== Plasmodium falciparum PF3D7_1234900 (CHCH domain-containing protein) ==

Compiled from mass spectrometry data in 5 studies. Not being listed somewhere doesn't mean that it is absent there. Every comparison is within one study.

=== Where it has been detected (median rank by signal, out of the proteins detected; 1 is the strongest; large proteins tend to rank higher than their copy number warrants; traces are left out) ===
* gametocytes | no. 1100 of 4300 (1 study)
* cultured cells (Plasmodium falciparum with Homo sapiens) | no. 900 of 2500 (1 study)
* asexual blood stage (Plasmodium falciparum with Homo sapiens) | no. 1800 of 5900 (1 study)
* stage V gametocytes | no. 1300 of 2300 (1 study)
* cultured cells | no. 1900 of 3800 (2 studies, 1200 to 2600)

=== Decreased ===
* GD1 knockout vs wild type, day 5 — Plasmodium falciparum gametocytes in cultured human red blood cells — 1.6x (n=5)